CAT3 (Catalase-3) in Arabidopsis thaliana

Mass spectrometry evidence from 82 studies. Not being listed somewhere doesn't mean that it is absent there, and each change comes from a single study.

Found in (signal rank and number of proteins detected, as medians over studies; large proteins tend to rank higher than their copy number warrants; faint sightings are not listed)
leaf epidermis	no. 19 of 3700 (1 study)
leaf epidermis (Arabidopsis thaliana with Fusarium graminearum)	no. 21 of 3600 (1 study)
shoot	no. 51 of 4400 (5 studies, 43 to 120)
seedling (Arabidopsis thaliana with Actinacidiphila bryophytorum)	no. 46 of 2400 (1 study)
whole plant	no. 66 of 4600 (5 studies, 9 to 730)
seedling (Arabidopsis thaliana with Actinacidiphila cocklensis)	no. 48 of 2400 (1 study)
seedling	no. 85 of 3800 (20 studies, middle half 50 to 130)
rosette	no. 69 of 2500 (5 studies, 40 to 90)
root	no. 130 of 5700 (6 studies, 25 to 510)
leaf	no. 110 of 2100 (17 studies, middle half 57 to 170)
seed	no. 95 of 1400 (3 studies, 79 to 110)
cultured cells	no. 160 of 3500 (3 studies, 98 to 1200)
leaf trichomes	no. 240 of 940 (1 study)
dry seed	no. 590 of 2800 (1 study)
phyllosphere (Methylobacterium extorquens with Arabidopsis thaliana)	no. 710 of 2200 (1 study)
mature pollen	no. 1200 of 3700 (1 study)
cell suspension culture	no. 1800 of 4800 (1 study)

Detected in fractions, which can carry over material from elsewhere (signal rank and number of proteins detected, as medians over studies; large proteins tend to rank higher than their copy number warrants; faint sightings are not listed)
hypocotyl, membranes	no. 1 of 910 (1 study)
hypocotyl, cytosol	no. 2 of 2900 (1 study)
cotyledon, soluble fraction	no. 56 of 1800 (1 study)
leaf, ammonium sulfate fraction	no. 50 of 1300 (1 study)
leaf, cell wall	no. 75 of 2300 (1 study)
leaf apoplast, apoplastic fluid (Arabidopsis thaliana with Albugo candida)	no. 85 of 2000 (1 study)
chloroplasts	no. 120 of 3700 (1 study)
leaf, membranes	no. 96 of 2000 (2 studies, 93 to 100)
leaf, Golgi apparatus	no. 64 of 730 (1 study)
leaf, chloroplasts	no. 89 of 1400 (1 study)
leaf apoplast, apoplastic fluid (Arabidopsis thaliana with Albugo laibachii)	no. 120 of 2000 (1 study)
leaf, apoplastic fluid	no. 110 of 1300 (1 study)
seed, monosomes	no. 260 of 6300 (1 study)
shoot, thylakoids	no. 170 of 2600 (1 study)
leaf, thylakoid membranes	no. 110 of 1100 (3 studies, 91 to 330)
leaf apoplast, apoplastic fluid	no. 130 of 1400 (2 studies, 80 to 180)
leaf nuclei, nuclear extract	no. 140 of 1600 (1 study)
seed, polysomes	no. 300 of 5300 (1 study)
root, plasma membrane	no. 400 of 4800 (1 study)
inflorescence, nuclei-enriched extract	no. 360 of 3200 (1 study)

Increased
heat stress (42 °C, 2 h) vs untreated — leaves of 4-week-old Arabidopsis thaliana atg8a mutant plants complemented with pATG8:ATG8a(S) — 1.8× (n=2)
G. diazotrophicus PAL5 volatiles (21 days) vs no volatiles — roots of Arabidopsis thaliana seedlings — 5.1× (n=3)
imbibed (48 h) vs after-ripened seeds, monosomal fraction — seeds of Arabidopsis thaliana accession Cvi-0 — 3.1× (n=3)
Cvi-0 vs Col-0, imbibed seeds, monosomal fraction — seeds of Arabidopsis thaliana accession Cvi-0 vs seeds of Arabidopsis thaliana accession Col-0 — 4.6× (n=3)
lincomycin vs untreated, in Col-0 — 6-day-old Arabidopsis thaliana Col-0 seedlings — 1.5× (n=3)
var1-1 mutant vs wild type, under cold stress at 12 °C — whole Arabidopsis thaliana plants — 2.8× (n=3)
proUBQ10::sfGFP-MfnG (OMY-producing) vs wild type — shoots of 14-day-old Arabidopsis thaliana seedlings grown on MS Gelzan plates — 1.7× (n=3)
light-grown vs dark-grown — Arabidopsis thaliana cell suspension cultures — 5.1× (n=4)
carbon starvation vs control with carbon — Arabidopsis thaliana Col-0 plants — 2× (n=4)
carbon starvation vs control with carbon, in atg5 knockout — Arabidopsis thaliana plants — 2.1× (n=4)
nitrogen starvation vs control with nitrogen, in atg5 knockout — Arabidopsis thaliana plants — 1.8× (n=4)
carbon starvation vs control with carbon, in atg7 knockout — Arabidopsis thaliana plants — 1.9× (n=4)
carbon starvation vs control with carbon, in atg8 nine-gene mutant — Arabidopsis thaliana plants — 2× (n=4)

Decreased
phosphate vs phosphate-starved — Arabidopsis thaliana suspension cell cultures — 1.8× (n=4)
phosphate vs phosphite — Arabidopsis thaliana suspension cell cultures — 1.5× (n=4)
iron deficiency vs control — rosette leaves of hydroponically grown Arabidopsis thaliana Col-0 plants — 6.8× (n=4)
simultaneous copper and iron deficiency vs control — rosette leaves of hydroponically grown Arabidopsis thaliana Col-0 plants — 8.6× (n=4)
deg1 mutant vs wild type, normal light — leaves of 5-week-old Arabidopsis thaliana Col-0 plants — 2× (n=4)
deg158 triple mutant vs wild type, normal light — leaves of 5-week-old Arabidopsis thaliana Col-0 plants — 1.7× (n=4)
10 mM KNO3 vs 1 mM KNO3, in Col-0 wild type — roots of 11-day-old Arabidopsis thaliana seedlings — 1.5× (n=4)
10 mM KNO3 vs 1 mM KNO3, in anac mutant — roots of 11-day-old Arabidopsis thaliana seedlings — 1.6× (n=3)
150 mM NaCl for 2 days vs untreated, in Col-0 — seedlings of Arabidopsis thaliana Col-0 — 1.5× (n=3)
rof1 rof2 double mutant vs wild type, both at 22 °C — rof1 rof2 double mutant Arabidopsis thaliana seedlings vs wild-type Arabidopsis thaliana seedlings — 1.7× (n=3)
var1-1 mutant vs wild type, at 22 °C — whole Arabidopsis thaliana plants — 1.5× (n=3)

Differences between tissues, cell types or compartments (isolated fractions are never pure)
purified trichomes vs trichome-depleted leaf — Arabidopsis thaliana — 14× lower (n=4)